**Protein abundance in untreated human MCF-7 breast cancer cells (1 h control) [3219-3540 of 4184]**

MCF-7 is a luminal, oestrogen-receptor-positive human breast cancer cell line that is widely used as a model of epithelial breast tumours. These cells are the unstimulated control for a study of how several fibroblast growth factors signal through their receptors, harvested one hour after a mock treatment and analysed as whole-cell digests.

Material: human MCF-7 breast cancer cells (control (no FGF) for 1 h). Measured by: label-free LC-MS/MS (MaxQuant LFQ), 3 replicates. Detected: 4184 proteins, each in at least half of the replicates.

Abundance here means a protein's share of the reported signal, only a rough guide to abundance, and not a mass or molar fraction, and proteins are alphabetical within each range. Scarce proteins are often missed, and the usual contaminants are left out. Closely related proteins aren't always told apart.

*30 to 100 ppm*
ABCB6; ATAD2; CARMIL1; EDC3; EXOC7; FUT8; GATD1; GGA1; GOLGA3; HCCS; IGSF3; INTS13; IRS1; LANCL2; LAS1L; METTL1; MRPL10; MYO1D; NDUFB6; NECAP1; NUDT16L1; OTULIN; PEX14; PLGRKT; PON2.
RRP8; SUGP2; TBC1D5; TP53RK; VTI1A; XPO4.

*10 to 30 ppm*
ABHD12; ABR; ACP2; ADD1; AKAP9; AKT1S1; ALKBH5; ANAPC7; ANKS1A; ANXA3; AP4B1.
AP4E1; AQR; ARAP1; ARID1A; ARMC9; ATG4B; ATG5; ATG7; ATL2; BCAR1; BCAS3.
BCS1L; BICD2; BLOC1S1; BMS1; BOD1; BRAP; BRD8; C11orf68; C17orf75; CASP2; CBX8.
CCDC97; CDC16; CDK2AP1; CDK5RAP3; CEP55; CERT1; CFAP298; CHD1; CHEK2; CHMP6; CHMP7.
CLASP1; CLMN; CNOT10; COIL; COMMD10; COMMD4; COPS9; COQ6; CPOX; CPSF4; CRELD2.
CSNK2A2; CTU2; CUL5; D2HGDH; DBT; DCP1A; DDX24; DICER1; DNAAF10; DNAJC1; DNTTIP2.
DTWD1; EIF4E2; EIPR1; ELMOD2; EPB41L1; EPS8L1; ERBIN; ERC1; ERI3; ERLEC1; ESR1.
ESRP2; EXOC5; EXOC8; FAHD2A/FAHD2B; FAIM; FAM234A; FANCI; FLAD1; FSCN1; FTO; GAN.
GCC1; GINS2; GLA; GMPPA; GNA11; GPALPP1; GPN1; GRK2; GTF3C2; H3C1/H3-4; HMG20B.
HPF1; HSPA2; HTRA2; IKBKG; ILK; INPPL1; INTS14; ISCA1; ITGB5; IWS1; KIF4A.
KITLG; KLC4; KNTC1; KRI1; KYAT3; LAMB1; LARS2; LNPK; LRRC40; LYRM4; MAN1A2.
MAN2B1; MAP1S; MAP2K3; MBD2; MDP1; MED30; METTL3; MIA3; MICU2; MNAT1; MON2.
MPZL1; MRPL2; MRPL21; MRPL22; MRPS18C; MRPS24; MTA1; MTFP1; MYD88; NAA30; NAE1.
NCOA3; NCOR2; NDC80; NDUFAF1; NDUFC1; NEK7; NFYC; NMRAL1; NOL11; NOL6; NOP53.
NUB1; NUDCD3; NUDT15; NUDT19; OCIAD2; OTUD7B; PALLD; PATJ; PATL1; PDE6D; PDZD11.
PGM5; PHF14; PHF23; PHIP; PI4KB; PLXNB2; PNKP; POGLUT3; POLD4; POLR1A; POLR2D.
POLR3A; POLR3E; PPCDC; PPFIA1; PPFIBP1; PPHLN1; PPP1R10; PPP2R5C; PPP6R1; PPWD1; PRCP.
PRIM2; PTPN6; PUM2; PVR; PXN; PYGO2; QRICH1; RAB22A; RAB34; RAB3GAP1; RABEP1.
RABGEF1; RAF1; RBM15; RBM26; RCC1L; REPS1; RHOB; RIF1; RIOX1; RNF113A; RNF14.
RNF7; ROCK1; RPF2; RPP40; RPS19BP1; RPS6KA1; RREB1; RTF1; RUSF1; SAMD1; SCAF8.
SCML2; SCRN1; SEMA4C; SGPL1; SHC1; SLC26A2; SLC35E1; SMAD2; SMG8; SNAPIN; SNX9.
SPC25; SPG7; SREK1; STAT6; STAU2; STRN; STX16; SUN1; SUN2; TACC1; TAF6.
TBCE; TBK1; TCEA3; TIA1; TIMM10B; TJP3; TMEM263; TMEM63B; TMT1A; TOMM7; TPRKB.
TRAFD1; TRIM26; TSPAN13; TTC4; TXNL4A; UACA; UBE3A; UBE3C; UFL1; UFSP2; UIMC1.
UPF2; USP13; USP48; VIPAS39; VPS50; VPS51; VPS52; WDR44; WDR70; XXYLT1; YAP1.
YIPF2; YIPF4; YTHDC1; YTHDF1; ZC3H11A; ZC3HC1; ZFYVE16; ZHX3; ZMYM2; ZMYND8; ZNF346.
ZNF384; ZNF638; ZNF687; ZNF787; ZWILCH.